Nuclear receptor-interacting protein 2 (NRIP2), Homo sapiens [Q9BQI9]

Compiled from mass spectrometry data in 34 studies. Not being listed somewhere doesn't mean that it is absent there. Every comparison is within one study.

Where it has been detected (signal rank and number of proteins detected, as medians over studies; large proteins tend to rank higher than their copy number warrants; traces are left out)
- medulloblastoma  no. 1300 of 7200 (1 study)
- spleen  no. 970 of 3200 (1 study)
- glomerulus  no. 750 of 1800 (5 studies, 350 to 1200)
- Merkel cell carcinoma xenograft tumor (Homo sapiens with Mus musculus)  no. 2000 of 11000 (1 study)
- glomeruli  no. 820 of 1600 (3 studies, 470 to 1200)
- motor cortex  no. 1500 of 3000 (1 study)
- kidney organoids  no. 1900 of 4200 (1 study)
- cerebellum  no. 1800 of 3700 (3 studies, 1200 to 1900)
- temporal artery  no. 2100 of 4200 (1 study)
- MKL-1 cells (Homo sapiens with Merkel cell polyomavirus)  no. 2200 of 3900 (1 study)
- perirhinal cortex  no. 2500 of 4900 (1 study)
- occipital artery  no. 2400 of 4200 (1 study)
- entorhinal cortex  no. 2800 of 4800 (1 study)
- heart left ventricle  no. 3600 of 6800 (2 studies, 3500 to 3700)
- kidney cortex  no. 3400 of 6200 (1 study)
- hippocampus  no. 3000 of 4700 (2 studies, 2800 to 3200)
- iPSC-derived cardiomyocytes  no. 3500 of 6000 (1 study)
- kidney tubules  no. 3400 of 5000 (1 study)
- CA1 region of hippocampus  no. 3500 of 5300 (1 study)
- left ventricle  no. 3900 of 6200 (3 studies, 3500 to 3900)
- kidney tubulointerstitium  no. 4500 of 6800 (1 study)
- prefrontal cortex  no. 5800 of 8500 (1 study)

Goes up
- frontal cortex tissue homogenates from human donors | cerebral amyloid angiopathy vs non-demented controls (Braak 0-3) | 1.5× (n=5)
- human MKL-1 Merkel cell carcinoma cells | TA shRNA knockdown vs wild type (10 days) | 1.7× (n=3)

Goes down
- adrenal gland tissue from children | adrenocortical tumour vs normal adrenal tissue | 2.1× (n=32)
- surgically resected breast tissue from patients with triple-negative breast cancer | triple-negative breast tumor vs matched adjacent non-tumor tissue | 3.6× (n=9)
- kidney organoids differentiated from human induced pluripotent stem cells | day 34 vs day 22 of differentiation | 3× (n=3)
- early-stage non-small cell lung cancer tumours | large cell carcinoma vs adenocarcinoma | 1.5× (n=22)